**Gallus gallus CREG1 Protein CREG1**

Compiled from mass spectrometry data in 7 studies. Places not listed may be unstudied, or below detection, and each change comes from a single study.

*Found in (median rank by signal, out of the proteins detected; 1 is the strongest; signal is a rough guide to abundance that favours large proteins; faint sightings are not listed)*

* blood plasma; rank 310 of 660 (1 study)
* upper beak epithelium; rank 880 of 1500 (1 study)
* liver; rank 1700 of 5300 (1 study)
* DF-1 cells; rank 1900 of 2800 (1 study)
* DT40 cells; rank 3300 of 6100 (1 study)
* bursa of Fabricius (Gallus gallus with Reticuloendotheliosis virus); rank 3500 of 5600 (1 study)

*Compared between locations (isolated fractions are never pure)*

* migrasomes (collagen) vs cell body, in Gallus gallus embryo cells: 2.5× higher (n=3)
* migrasomes (trypsin) vs cell body, in Gallus gallus embryo cells: 2.8× higher (n=2)